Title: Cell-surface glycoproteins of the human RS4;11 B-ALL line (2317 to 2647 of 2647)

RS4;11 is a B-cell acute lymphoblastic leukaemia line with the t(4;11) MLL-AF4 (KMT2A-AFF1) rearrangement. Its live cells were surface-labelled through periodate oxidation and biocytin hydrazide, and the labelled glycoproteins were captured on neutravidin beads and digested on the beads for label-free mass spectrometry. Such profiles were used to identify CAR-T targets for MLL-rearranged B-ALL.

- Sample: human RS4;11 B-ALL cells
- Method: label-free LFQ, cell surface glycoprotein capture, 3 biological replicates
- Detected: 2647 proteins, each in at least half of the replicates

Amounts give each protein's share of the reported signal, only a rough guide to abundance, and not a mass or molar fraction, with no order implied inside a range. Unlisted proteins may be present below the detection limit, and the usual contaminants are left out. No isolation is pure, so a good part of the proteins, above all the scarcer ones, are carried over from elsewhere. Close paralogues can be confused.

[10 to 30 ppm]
ABCB10 (ATP-binding cassette sub-family B member 10, mitochondrial): annotated in: mitochondrion; ABCB6 (ATP-binding cassette sub-family B member 6): annotated in: cell membrane and mitochondrion; ADGRE2 (Adhesion G protein-coupled receptor E2): annotated in: cell membrane and cell projection; ARFGAP1 (ADP-ribosylation factor GTPase-activating protein 1): annotated in: cytoplasm and Golgi; ARPC1B (Actin-related protein 2/3 complex subunit 1B): annotated in: cytoplasm and cytoskeleton; BCAP31 (B-cell receptor-associated protein 31): annotated in: endoplasmic reticulum; CMAS (N-acylneuraminate cytidylyltransferase): annotated in: nucleus; DCAF13 (DDB1- and CUL4-associated factor 13): annotated in: nucleus and nucleolus; EIF4E (Eukaryotic translation initiation factor 4E): annotated in: cytoplasm and p-body; EXOC4 (Exocyst complex component 4): annotated in: midbody and midbody ring; GADD45GIP1 (Large ribosomal subunit protein mL64): annotated in: mitochondrion and nucleus; GRSF1 (G-rich sequence factor 1): annotated in: mitochondrion and cytoplasm; GTPBP10 (GTP-binding protein 10): annotated in: nucleus and nucleolus; LARP4 (La-related protein 4): annotated in: cytoplasm and stress granule; MTX2 (Metaxin-2): annotated in: mitochondrion; NACA (Nascent polypeptide-associated complex subunit alpha): annotated in: cytoplasm and nucleus; OAS2 (2'-5'-oligoadenylate synthase 2): annotated in: cytoplasm and perinuclear region; PLEC (Plectin): annotated in: cytoplasm and cytoskeleton; PLIN3 (Perilipin-3): annotated in: lipid droplet and endosome membrane; RAB43 (Ras-related protein Rab-43): annotated in: cytoplasmic vesicle and phagosome; SLTM (SAFB-like transcription modulator): annotated in: nucleus; STK38 (Serine/threonine-protein kinase 38): annotated in: nucleus and cytoplasm; TAOK2 (Serine/threonine-protein kinase TAO2): annotated in: cytoplasmic vesicle membrane and cytoplasm; TMEM43 (Transmembrane protein 43): annotated in: endoplasmic reticulum and nucleus; TTC27 (Tetratricopeptide repeat protein 27); WASHC5 (WASH complex subunit 5): annotated in: cytoplasm and cytosol; ZNF768 (Zinc finger protein 768): annotated in: nucleus and chromosome.

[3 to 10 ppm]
AASDHPPT (L-aminoadipate-semialdehyde dehydrogenase-phosphopantetheinyl transferase): annotated in: cytoplasm and cytosol; ACE (Angiotensin-converting enzyme): annotated in: cell membrane and cytoplasm; ACSF3 (Malonate--CoA ligase ACSF3, mitochondrial): annotated in: mitochondrion; ACSL5 (Long-chain-fatty-acid--CoA ligase 5): annotated in: mitochondrion and endoplasmic reticulum; ACTN1 (Alpha-actinin-1): annotated in: cytoplasm and cytoskeleton; ACVR1B (Activin receptor type-1B): annotated in: cell membrane; ADK (Adenosine kinase): annotated in: nucleus and cytoplasm; AHDC1 (Transcription factor Gibbin): annotated in: nucleus and chromosome; AKAP1 (A-kinase anchor protein 1, mitochondrial): annotated in: mitochondrion; AKR1A1 (Aldo-keto reductase family 1 member A1): annotated in: cytoplasm and cytosol; ALDH6A1 (Methylmalonate-semialdehyde/malonate-semialdehyde dehydrogenase [acylating], mitochondrial): annotated in: mitochondrion; ALG2 (Alpha-1,3/1,6-mannosyltransferase ALG2): annotated in: endoplasmic reticulum; ALYREF (THO complex subunit 4): annotated in: nucleus and cytoplasm; ANAPC1 (Anaphase-promoting complex subunit 1); ANAPC7 (Anaphase-promoting complex subunit 7): annotated in: cytoplasm and cytoskeleton; ANKRD28 (Serine/threonine-protein phosphatase 6 regulatory ankyrin repeat subunit A): annotated in: nucleus and nucleoplasm; AP1B1 (AP-1 complex subunit beta-1): annotated in: Golgi and cytoplasmic vesicle; AP3S1 (AP-3 complex subunit sigma-1): annotated in: Golgi and cytoplasmic vesicle membrane; APEX1 (DNA repair nuclease/redox regulator APEX1): annotated in: nucleus and nucleolus; ARG1 (Arginase-1): annotated in: cytoplasm and cytoplasmic granule; ARHGAP17 (Rho GTPase-activating protein 17): annotated in: membrane and cytoplasm; ARHGAP4 (Rho GTPase-activating protein 4): annotated in: cytoplasm; ARHGEF7 (Rho guanine nucleotide exchange factor 7): annotated in: cell junction and focal adhesion; ARPC3 (Actin-related protein 2/3 complex subunit 3): annotated in: cytoplasm and cytoskeleton; ASPM (Abnormal spindle-like microcephaly-associated protein): annotated in: cytoplasm and cytoskeleton; ATG4B (Cysteine protease ATG4B): annotated in: cytoplasm and cytosol; ATXN2 (Ataxin-2): annotated in: cytoplasm.
BABAM2 (BRISC and BRCA1-A complex member 2): annotated in: cytoplasm and nucleus; BAG6 (Large proline-rich protein BAG6): annotated in: cytoplasm and cytosol; BID (BH3-interacting domain death agonist): annotated in: cytoplasm and mitochondrion; BIRC6 (Dual E2 ubiquitin-conjugating enzyme/E3 ubiquitin-protein ligase BIRC6): annotated in: Golgi and endosome; BOLA2 (BolA-like protein 2): annotated in: cytoplasm and nucleus; BRCC3 (Lys-63-specific deubiquitinase BRCC36): annotated in: nucleus and cytoplasm; BRD2 (Bromodomain-containing protein 2): annotated in: nucleus and chromosome; BRD3 (Bromodomain-containing protein 3): annotated in: nucleus and chromosome; BTN3A2 (Butyrophilin subfamily 3 member A2): annotated in: cell membrane; BUD31 (Protein BUD31 homolog): annotated in: nucleus; C1orf174 (UPF0688 protein C1orf174): annotated in: nucleus; C8orf33 (UPF0488 protein C8orf33); CARS2 (Probable cysteine--tRNA ligase, mitochondrial): annotated in: mitochondrion; CBS (Cystathionine beta-synthase): annotated in: cytoplasm and nucleus; CCDC28A (Coiled-coil domain-containing protein 28A); CDC16 (Cell division cycle protein 16 homolog): annotated in: cytoplasm and cytoskeleton; CDC27 (Cell division cycle protein 27 homolog): annotated in: nucleus and cytoplasm; CDC7 (Cell division cycle 7-related protein kinase): annotated in: nucleus; CDH1 (Cadherin-1): annotated in: cell junction and adherens junction; CDKN2AIP (CDKN2A-interacting protein): annotated in: nucleus and nucleoplasm; CHMP4B (Charged multivesicular body protein 4b): annotated in: cytoplasm and cytosol; CLASP2 (CLIP-associating protein 2): annotated in: cytoplasm and cytoskeleton; CLCN7 (H(+)/Cl(-) exchange transporter 7): annotated in: lysosome; CNN2 (Calponin-2); CNOT10 (CCR4-NOT transcription complex subunit 10): annotated in: cytoplasm and nucleus; COG3 (Conserved oligomeric Golgi complex subunit 3): annotated in: Golgi; COG4 (Conserved oligomeric Golgi complex subunit 4): annotated in: cytoplasm and cytosol.
COPZ1 (Coatomer subunit zeta-1): annotated in: cytoplasm and Golgi; CRYZ (Quinone oxidoreductase): annotated in: cytoplasm; CSNK2A2 (Casein kinase II subunit alpha'): annotated in: nucleus and cytoplasm; CST7 (Cystatin-F): annotated in: secreted and cytoplasm; CSTB (Cystatin-B): annotated in: cytoplasm and nucleus; CUL2 (Cullin-2): annotated in: nucleus; CXXC1 (CXXC-type zinc finger protein 1): annotated in: nucleus; CYP51A1 (Lanosterol 14-alpha demethylase): annotated in: endoplasmic reticulum and microsome membrane; DAD1 (Dolichyl-diphosphooligosaccharide--protein glycosyltransferase subunit DAD1): annotated in: endoplasmic reticulum; DHFR (Dihydrofolate reductase): annotated in: mitochondrion and cytoplasm; DHX36 (ATP-dependent DNA/RNA helicase DHX36): annotated in: nucleus and cytoplasm; DMAP1 (DNA methyltransferase 1-associated protein 1): annotated in: nucleus and cytoplasm; DRG2 (Developmentally-regulated GTP-binding protein 2): annotated in: nucleus and cytoplasm; DTL (Denticleless protein homolog): annotated in: nucleus and cytoplasm; DUSP11 (RNA/RNP complex-1-interacting phosphatase): annotated in: nucleus; ECM1 (Extracellular matrix protein 1): annotated in: secreted and extracellular space; ECSIT (Evolutionarily conserved signaling intermediate in Toll pathway, mitochondrial): annotated in: cytoplasm and nucleus; EHD4 (EH domain-containing protein 4): annotated in: early endosome membrane and recycling endosome membrane; EMC3 (ER membrane protein complex subunit 3): annotated in: endoplasmic reticulum; EML4 (Echinoderm microtubule-associated protein-like 4): annotated in: cytoplasm and cytoskeleton; FANCD2 (Fanconi anemia group D2 protein): annotated in: nucleus; FBXO45 (F-box/SPRY domain-containing protein 1): annotated in: secreted and postsynaptic cell membrane; FCMR (Immunoglobulin mu Fc receptor): annotated in: cell membrane and early endosome membrane; FCRLA (Fc receptor-like A): annotated in: cytoplasm; FIS1 (Mitochondrial fission 1 protein): annotated in: mitochondrion and peroxisome; FLAD1 (FAD synthase): annotated in: mitochondrion and cytoplasm; FRYL (Protein furry homolog-like).
GCAT (2-amino-3-ketobutyrate coenzyme A ligase, mitochondrial): annotated in: mitochondrion and nucleus; GCSAM (Germinal center-associated signaling and motility protein): annotated in: cytoplasm and cell membrane; GMPPB (Mannose-1-phosphate guanylyltransferase catalytic subunit beta): annotated in: cytoplasm; GNG5 (Guanine nucleotide-binding protein G(I)/G(S)/G(O) subunit gamma-5): annotated in: cell membrane; GNL3L (Guanine nucleotide-binding protein-like 3-like protein): annotated in: nucleus and nucleolus; GOLGA3 (Golgin subfamily A member 3): annotated in: cytoplasm and Golgi; GPAA1 (GPI-anchor transamidase component GPAA1): annotated in: endoplasmic reticulum; GPR107 (Protein GPR107): annotated in: cell membrane and Golgi; GTF3C1 (General transcription factor 3C polypeptide 1): annotated in: nucleus; H6PD (GDH/6PGL endoplasmic bifunctional protein): annotated in: endoplasmic reticulum; HDDC2 (5'-deoxynucleotidase HDDC2); HEATR3 (HEAT repeat-containing protein 3); HIBADH (3-hydroxyisobutyrate dehydrogenase, mitochondrial): annotated in: mitochondrion; HLA-DMB (HLA class II histocompatibility antigen, DM beta chain): annotated in: late endosome membrane and lysosome; HMG20A (High mobility group protein 20A): annotated in: nucleus; HMGCL (Hydroxymethylglutaryl-CoA lyase, mitochondrial): annotated in: mitochondrion and peroxisome; HSD17B7 (3-keto-steroid reductase/17-beta-hydroxysteroid dehydrogenase 7): annotated in: endoplasmic reticulum; IL2RG (Cytokine receptor common subunit gamma): annotated in: cell membrane and cell surface; IL4I1 (L-amino-acid oxidase): annotated in: secreted and lysosome; INO80 (Chromatin-remodeling ATPase INO80): annotated in: cytoplasm and nucleus; INTS12 (Integrator complex subunit 12): annotated in: nucleus; INTS8 (Integrator complex subunit 8): annotated in: nucleus and chromosome; IPO8 (Importin-8): annotated in: cytoplasm and nucleus; ITCH (E3 ubiquitin-protein ligase Itchy homolog): annotated in: cell membrane and cytoplasm; ITPR2 (Inositol 1,4,5-trisphosphate-gated calcium channel ITPR2): annotated in: endoplasmic reticulum and cytoplasmic vesicle; JAK3 (Tyrosine-protein kinase JAK3): annotated in: endomembrane system and cytoplasm; JCHAIN (Immunoglobulin J chain): annotated in: secreted.
KAT6A (Histone acetyltransferase KAT6A): annotated in: nucleus and nucleolus; KIAA2013 (Uncharacterized protein KIAA2013): annotated in: membrane; KIF13B (Kinesin-like protein KIF13B): annotated in: cytoplasm and cytoskeleton; KIF15 (Kinesin-like protein KIF15): annotated in: cytoplasm and cytoskeleton; KIF18B (Kinesin-like protein KIF18B): annotated in: nucleus and cytoplasm; KIF4A/KIF4B (Chromosome-associated kinesin KIF4A): annotated in: nucleus and cytoplasm; KLF16 (Krueppel-like factor 16): annotated in: nucleus; KMT2A (Histone-lysine N-methyltransferase 2A): annotated in: nucleus; LACTB (Serine beta-lactamase-like protein LACTB, mitochondrial): annotated in: mitochondrion; LAT2 (Linker for activation of T-cells family member 2): annotated in: cell membrane; LCK (Tyrosine-protein kinase Lck): annotated in: cell membrane and cytoplasm; LDAH (Lipid droplet-associated hydrolase): annotated in: lipid droplet and endoplasmic reticulum; LDLRAD4 (Low-density lipoprotein receptor class A domain-containing protein 4): annotated in: early endosome membrane; LEMD3 (Inner nuclear membrane protein Man1): annotated in: nucleus; LLGL1 (Lethal(2) giant larvae protein homolog 1): annotated in: early endosome membrane and Golgi; LRBA (Lipopolysaccharide-responsive and beige-like anchor protein): annotated in: cell membrane and endoplasmic reticulum; LRCH1 (Leucine-rich repeat and calponin homology domain-containing protein 1): annotated in: cytoplasm; LRFN2 (Leucine-rich repeat and fibronectin type-III domain-containing protein 2): annotated in: membrane and synapse; LRP1 (Prolow-density lipoprotein receptor-related protein 1): annotated in: cell membrane and membrane; LRP8 (Low-density lipoprotein receptor-related protein 8): annotated in: cell membrane and secreted; LRRC41 (Leucine-rich repeat-containing protein 41); MAP1A (Microtubule-associated protein 1A): annotated in: cytoplasm and cytoskeleton; MAP2K1 (Dual specificity mitogen-activated protein kinase kinase 1): annotated in: cytoplasm and cytoskeleton; MAPK14 (Mitogen-activated protein kinase 14): annotated in: cytoplasm and nucleus; MARCKS (Myristoylated alanine-rich C-kinase substrate): annotated in: cell membrane and cytoplasm; MARK2 (Serine/threonine-protein kinase MARK2): annotated in: cell membrane and cytoplasm; MAVS (Mitochondrial antiviral-signaling protein): annotated in: mitochondrion and peroxisome.
MBD1 (Methyl-CpG-binding domain protein 1): annotated in: nucleus and chromosome; MEPCE (7SK snRNA methylphosphate capping enzyme): annotated in: nucleus; METTL15 (12S rRNA N(4)-cytidine methyltransferase METTL15): annotated in: mitochondrion; MFN1 (Mitofusin-1): annotated in: mitochondrion and cytoplasm; MFSD6 (Major facilitator superfamily domain-containing protein 6): annotated in: membrane; MLF2 (Myeloid leukemia factor 2): annotated in: cytoplasm and nucleus; MON2 (Protein MON2 homolog): annotated in: early endosome membrane; MPG (DNA-3-methyladenine glycosylase): annotated in: cytoplasm and mitochondrion; MRE11 (Double-strand break repair protein MRE11): annotated in: nucleus and chromosome; MRPL30 (Large ribosomal subunit protein uL30m): annotated in: mitochondrion; MRPL46 (Large ribosomal subunit protein mL46): annotated in: mitochondrion; MTFP1 (Mitochondrial fission process protein 1): annotated in: mitochondrion; NAPA (Alpha-soluble NSF attachment protein): annotated in: cell membrane; NCAPD3 (Condensin-2 complex subunit D3): annotated in: nucleus; NDRG3 (Protein NDRG3); NFKB1 (Nuclear factor NF-kappa-B p105 subunit): annotated in: cytoplasm and nucleus; NFS1 (Cysteine desulfurase): annotated in: mitochondrion and cytoplasm; NKTR (NK-tumor recognition protein): annotated in: cell membrane; NLRX1 (NLR family member X1): annotated in: mitochondrion; NME2/NME2P1 (Nucleoside diphosphate kinase B): annotated in: cytoplasm and cell projection; NOL8 (Nucleolar protein 8): annotated in: nucleus and nucleolus; NRBP1 (Nuclear receptor-binding protein): annotated in: cytoplasm and cell cortex; NRXN2 (Neurexin-2-beta): annotated in: presynaptic cell membrane; NSD3 (Histone-lysine N-methyltransferase NSD3): annotated in: nucleus and chromosome; NT5C3A (Cytosolic 5'-nucleotidase 3A): annotated in: cytoplasm and endoplasmic reticulum; NUDCD1 (NudC domain-containing protein 1): annotated in: cytoplasm and nucleus; OGA (Protein O-GlcNAcase): annotated in: nucleus and cytoplasm.
OTULIN (Ubiquitin thioesterase otulin): annotated in: cytoplasm; P3H1 (Prolyl 3-hydroxylase 1): annotated in: endoplasmic reticulum and secreted; PACS1 (Phosphofurin acidic cluster sorting protein 1): annotated in: Golgi; PAK1IP1 (p21-activated protein kinase-interacting protein 1): annotated in: nucleus and nucleolus; PAK2/PAK3 (Serine/threonine-protein kinase PAK 2): annotated in: cytoplasm and nucleus; PARN (Poly(A)-specific ribonuclease PARN): annotated in: nucleus and cytoplasm; PCDH12 (Protocadherin-12): annotated in: cell membrane and cell junction; PDIA5 (Protein disulfide-isomerase A5): annotated in: endoplasmic reticulum; PDPR (Pyruvate dehydrogenase phosphatase regulatory subunit, mitochondrial): annotated in: mitochondrion; PELO (Protein pelota homolog): annotated in: cytoplasm; PEX14 (Peroxisomal membrane protein PEX14): annotated in: peroxisome; PEX3 (Peroxisomal biogenesis factor 3): annotated in: peroxisome; PGM3 (Phosphoacetylglucosamine mutase); PHF10 (PHD finger protein 10): annotated in: nucleus; PHF14 (PHD finger protein 14): annotated in: nucleus and chromosome; PHF3 (PHD finger protein 3); PIK3AP1 (Phosphoinositide 3-kinase adapter protein 1): annotated in: cytoplasm and cell membrane; PIK3C3 (Phosphatidylinositol 3-kinase catalytic subunit type 3): annotated in: midbody and late endosome; PKP1 (Plakophilin-1): annotated in: cell junction and desmosome; PLEKHA2 (Pleckstrin homology domain-containing family A member 2): annotated in: cytoplasm and cell membrane; PNPLA6 (Patatin-like phospholipase domain-containing protein 6): annotated in: endoplasmic reticulum; POLA1 (DNA polymerase alpha catalytic subunit): annotated in: nucleus and cytoplasm; POLR2I (DNA-directed RNA polymerase II subunit RPB9): annotated in: nucleus and nucleolus; PPAT (Amidophosphoribosyltransferase); PPP4R3A (Serine/threonine-protein phosphatase 4 regulatory subunit 3A): annotated in: cytoplasm and cytoskeleton; PREB (Guanine nucleotide-exchange factor SEC12): annotated in: endoplasmic reticulum and nucleus; PRKAG1 (5'-AMP-activated protein kinase subunit gamma-1).
PRKRA (Interferon-inducible double-stranded RNA-dependent protein kinase activator A): annotated in: cytoplasm and perinuclear region; PRPSAP1 (Phosphoribosyl pyrophosphate synthase-associated protein 1); PSMA1 (Proteasome subunit alpha type-1): annotated in: cytoplasm and nucleus; PSMA3 (Proteasome subunit alpha type-3): annotated in: cytoplasm and nucleus; PSMB5 (Proteasome subunit beta type-5): annotated in: cytoplasm and nucleus; PTGER2 (Prostaglandin E2 receptor EP2 subtype): annotated in: cell membrane; PYCR3 (Pyrroline-5-carboxylate reductase 3): annotated in: cytoplasm; QRICH1 (Transcriptional regulator QRICH1): annotated in: nucleus and cytoplasm; RAB5B (Ras-related protein Rab-5B): annotated in: cell membrane and early endosome membrane; RAF1 (RAF proto-oncogene serine/threonine-protein kinase): annotated in: cytoplasm and cell membrane; RAP1GDS1 (Rap1 GTPase-GDP dissociation stimulator 1): annotated in: cytoplasm and cytosol; RAVER1 (Ribonucleoprotein PTB-binding 1): annotated in: nucleus and cytoplasm; RINT1 (RAD50-interacting protein 1): annotated in: cytoplasm and endoplasmic reticulum; RNGTT (mRNA-capping enzyme): annotated in: nucleus; RPL37 (Large ribosomal subunit protein eL37): annotated in: cytoplasm; RPS6KA3 (Ribosomal protein S6 kinase alpha-3): annotated in: nucleus and cytoplasm; RRP1 (Ribosomal RNA processing protein 1 homolog A): annotated in: nucleus and nucleolus; RRP9 (U3 small nucleolar RNA-interacting protein 2): annotated in: nucleus and nucleolus; RTCA (RNA 3'-terminal phosphate cyclase): annotated in: nucleus and nucleoplasm; RUFY1 (RUN and FYVE domain-containing protein 1): annotated in: early endosome membrane; SDK1 (Protein sidekick-1): annotated in: cell membrane and synapse; SEC24B (Protein transport protein Sec24B): annotated in: cytoplasmic vesicle and copii-coated vesicle membrane; SEC61G (Protein transport protein Sec61 subunit gamma): annotated in: endoplasmic reticulum; SF3B4 (Splicing factor 3B subunit 4): annotated in: nucleus; SKIC2 (Superkiller complex protein 2): annotated in: nucleus and cytoplasm; SLC16A3 (Monocarboxylate transporter 4): annotated in: cell membrane and basolateral cell membrane; SLC22A23 (Solute carrier family 22 member 23): annotated in: membrane.
SLC25A17 (Peroxisomal membrane protein PMP34): annotated in: cytoplasm and peroxisome; SLC27A4 (Long-chain fatty acid transport protein 4): annotated in: endoplasmic reticulum; SLC35F6 (Solute carrier family 35 member F6): annotated in: mitochondrion and lysosome; SLC39A7 (Zinc transporter SLC39A7): annotated in: endoplasmic reticulum and Golgi; SLC9A7 (Sodium/hydrogen exchanger 7): annotated in: Golgi and recycling endosome membrane; SMN1 (Survival motor neuron protein): annotated in: nucleus and gem; SMYD3 (Histone-lysine N-methyltransferase SMYD3): annotated in: cytoplasm and nucleus; SOAT1 (Sterol O-acyltransferase 1): annotated in: endoplasmic reticulum; SRCAP (Helicase SRCAP): annotated in: nucleus; SRGAP2 (SLIT-ROBO Rho GTPase-activating protein 2): annotated in: cell membrane and cell projection; STAT5A (Signal transducer and activator of transcription 5A): annotated in: cytoplasm and nucleus; STK4 (Serine/threonine-protein kinase 4): annotated in: cytoplasm and nucleus; SUB1 (Activated RNA polymerase II transcriptional coactivator p15): annotated in: nucleus; SUMF2 (Inactive C-alpha-formylglycine-generating enzyme 2): annotated in: endoplasmic reticulum; SUPV3L1 (ATP-dependent RNA helicase SUPV3L1, mitochondrial): annotated in: nucleus and mitochondrion; TAOK3 (Serine/threonine-protein kinase TAO3): annotated in: cytoplasm and cell membrane; TARBP1 (tRNA (guanosine(18)-2'-O)-methyltransferase TARBP1); TCF12 (Transcription factor 12): annotated in: nucleus; TEX264 (Testis-expressed protein 264): annotated in: endoplasmic reticulum and cytoplasmic vesicle; THOC5 (THO complex subunit 5): annotated in: nucleus and cytoplasm; TIA1 (Cytotoxic granule associated RNA binding protein TIA1): annotated in: nucleus and cytoplasm; TLE3/TLE1/TLE4/… (Transducin-like enhancer protein 3): annotated in: nucleus; TMEFF1 (Tomoregulin-1): annotated in: cell membrane; TMEM11 (Transmembrane protein 11, mitochondrial): annotated in: mitochondrion; TMEM161A (Transmembrane protein 161A): annotated in: membrane; TPX2 (Targeting protein for Xklp2): annotated in: nucleus and cytoplasm; TRAFD1 (TRAF-type zinc finger domain-containing protein 1).
TRIM72 (Tripartite motif-containing protein 72): annotated in: cell membrane and sarcolemma; TSN (Translin): annotated in: cytoplasm and nucleus; TTF1 (Transcription termination factor 1): annotated in: nucleus and nucleolus; TTI1 (TELO2-interacting protein 1 homolog): annotated in: cytoplasm; TUBGCP4 (Gamma-tubulin complex component 4): annotated in: cytoplasm and cytoskeleton; TXNIP (Thioredoxin-interacting protein): annotated in: cytoplasm and nucleus; TYW3 (tRNA wybutosine-synthesizing protein 3 homolog); UBAP2L (Ubiquitin-associated protein 2-like): annotated in: nucleus and chromosome; UCHL5 (Ubiquitin carboxyl-terminal hydrolase isozyme L5): annotated in: cytoplasm and nucleus; ULBP3 (UL16-binding protein 3): annotated in: cell membrane; USP14 (Ubiquitin carboxyl-terminal hydrolase 14): annotated in: cytoplasm and cell membrane; USP22 (Ubiquitin carboxyl-terminal hydrolase 22): annotated in: nucleus and cytoplasm; USP3 (Ubiquitin carboxyl-terminal hydrolase 3): annotated in: nucleus and cytoplasm; USP48 (Ubiquitin carboxyl-terminal hydrolase 48): annotated in: cytoplasm and nucleus; UTP14A/UTP14C (U3 small nucleolar RNA-associated protein 14 homolog A): annotated in: nucleus and nucleolus; UTP4 (U3 small nucleolar RNA-associated protein 4 homolog): annotated in: nucleus and nucleolus; VPS18 (Vacuolar protein sorting-associated protein 18 homolog): annotated in: late endosome membrane and lysosome; VPS26B (Vacuolar protein sorting-associated protein 26B): annotated in: cytoplasm and membrane; VPS51 (Vacuolar protein sorting-associated protein 51 homolog): annotated in: Golgi and recycling endosome; WASF2 (Actin-binding protein WASF2): annotated in: cytoplasm and cytoskeleton; WDFY4 (WD repeat- and FYVE domain-containing protein 4): annotated in: early endosome and endoplasmic reticulum; WDR37 (WD repeat-containing protein 37): annotated in: cytoplasm and nucleus; WWP2 (NEDD4-like E3 ubiquitin-protein ligase WWP2): annotated in: nucleus; XKR4 (XK-related protein 4): annotated in: cell membrane; YLPM1 (YLP motif-containing protein 1): annotated in: nucleus; ZBTB33 (Transcriptional regulator Kaiso): annotated in: nucleus and cytoplasm; ZC3H4 (Zinc finger CCCH domain-containing protein 4): annotated in: chromosome.
ZC3HC1 (Zinc finger C3HC-type protein 1): annotated in: nucleus; ZCCHC3 (Zinc finger CCHC domain-containing protein 3): annotated in: cytoplasm; ZFP91 (E3 ubiquitin-protein ligase ZFP91): annotated in: nucleus; ZFPL1 (Zinc finger protein-like 1): annotated in: Golgi; ZNF121 (Zinc finger protein 121): annotated in: nucleus; ZNF184 (Zinc finger protein 184): annotated in: nucleus; ZNF316 (Zinc finger protein 316): annotated in: nucleus; ZNF551 (Zinc finger protein 551): annotated in: nucleus; ZNF668 (Zinc finger protein 668): annotated in: nucleus; ZNF770 (Zinc finger protein 770): annotated in: nucleus; ZZEF1 (Zinc finger ZZ-type and EF-hand domain-containing protein 1).

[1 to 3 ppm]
ARFGAP2 (ADP-ribosylation factor GTPase-activating protein 2): annotated in: cytoplasm and Golgi; ARL6IP1 (ADP-ribosylation factor-like protein 6-interacting protein 1): annotated in: endomembrane system and endoplasmic reticulum; CHD8 (Chromodomain-helicase-DNA-binding protein 8): annotated in: nucleus; CSTF3 (Cleavage stimulation factor subunit 3): annotated in: nucleus; DPM3 (Dolichol-phosphate mannosyltransferase subunit 3): annotated in: endoplasmic reticulum; EP300 (Histone acetyltransferase p300): annotated in: cytoplasm and nucleus; ETFDH (Electron transfer flavoprotein-ubiquinone oxidoreductase, mitochondrial): annotated in: mitochondrion; GAA (Lysosomal alpha-glucosidase): annotated in: lysosome; GPR108 (Protein GPR108): annotated in: Golgi; KRI1 (Protein KRI1 homolog); LMLN (Leishmanolysin-like peptidase): annotated in: cytoplasm and lipid droplet; LSAMP (Limbic system-associated membrane protein): annotated in: cell membrane; NF1 (Neurofibromin): annotated in: nucleus and nucleolus; NT5C2 (Cytosolic purine 5'-nucleotidase): annotated in: cytoplasm and cytosol; NUSAP1 (Nucleolar and spindle-associated protein 1): annotated in: cytoplasm and nucleus; POLR2J/POLR2J3/POLR2J2 (DNA-directed RNA polymerase II subunit RPB11-a): annotated in: nucleus; PPIP5K2 (Inositol hexakisphosphate and diphosphoinositol-pentakisphosphate kinase 2): annotated in: cytoplasm and cytosol; RAB8B (Ras-related protein Rab-8B): annotated in: cell membrane and cytoplasmic vesicle; RAPGEF6 (Rap guanine nucleotide exchange factor 6): annotated in: cytoplasm and cell membrane; TMEM9 (Proton-transporting V-type ATPase complex assembly regulator TMEM9): annotated in: lysosome and late endosome membrane; TRIM24 (Transcription intermediary factor 1-alpha): annotated in: nucleus and cytoplasm; ZNF143 (Zinc finger protein 143): annotated in: nucleus; ZNF608 (Zinc finger protein 608).